# Gallus gallus SCAMP1 (Secretory carrier-associated membrane protein)

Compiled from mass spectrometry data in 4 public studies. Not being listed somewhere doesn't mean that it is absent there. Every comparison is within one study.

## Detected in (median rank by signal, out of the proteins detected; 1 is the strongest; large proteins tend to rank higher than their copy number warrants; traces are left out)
midbrain: no. 1600 of 5800 (1 study)
chondrogenic micromass culture: no. 1800 of 5900 (1 study)
DT40 cells: no. 3400 of 6100 (1 study)

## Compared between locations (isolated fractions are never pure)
migrasomes (collagen) vs cell body — Gallus gallus embryo cells — 1.4x lower (n=3)